Title: Human spot urine collected in borate preservative tubes versus no preservative (positive-mode LC-MS, early eluting)

Aliquots of each volunteer's mid-stream spot urine were put either into a commercial borate preservative tube or into a plain tube, then snap-frozen at once. The borate tube also contains sodium formate. Borate slows bacterial growth in urine kept for culture. Because both aliquots come from the same void, differences are most likely to reflect the tube and its additives.

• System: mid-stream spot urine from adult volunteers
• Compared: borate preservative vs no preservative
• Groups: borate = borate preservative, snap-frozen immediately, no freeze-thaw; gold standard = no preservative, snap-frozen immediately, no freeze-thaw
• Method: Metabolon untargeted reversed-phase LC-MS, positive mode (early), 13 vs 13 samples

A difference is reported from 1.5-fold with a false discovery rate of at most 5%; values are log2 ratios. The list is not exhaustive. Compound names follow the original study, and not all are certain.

Of 232 compounds compared, 4 were higher and none lower in “borate” than in “gold standard”.

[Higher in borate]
Glutamine: +1.4, 13/13 agree; Methylguanidine: +1.4, 13/13 agree; Dimethyl sulfone: +1.3, 12/12 agree; gamma-Glutamylglutamine: +1.1, 12/13 agree.

A few compounds were clearly higher in the borate tubes: glutamine, methylguanidine, dimethyl sulfone and gamma-glutamylglutamine. None were clearly lower. Borate can form complexes with some small molecules, so shifts like these may come from chemistry in the tube or from how the compounds are detected, not from what the donor excreted.